## HSP90-1 – HSP90-1, Glycine max [D6C4Z9]

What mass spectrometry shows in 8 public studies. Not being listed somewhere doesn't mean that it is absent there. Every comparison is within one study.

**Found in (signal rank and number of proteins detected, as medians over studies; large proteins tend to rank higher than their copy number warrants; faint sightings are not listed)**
radicle; no. 27 of 3100 (1 study)
root; no. 200 of 5500 (1 study)
alternative protein food; no. 410 of 4300 (1 study)
leaf; no. 340 of 1800 (3 studies, 330 to 740)
tofu; no. 320 of 1300 (1 study)
miso (microbial community with Glycine max); no. 300 of 1200 (1 study)
leaf (Glycine max with Tetranychus urticae); no. 300 of 840 (1 study)
tempeh (microbial community with Glycine max); no. 400 of 1100 (1 study)
seed; no. 1400 of 3500 (1 study)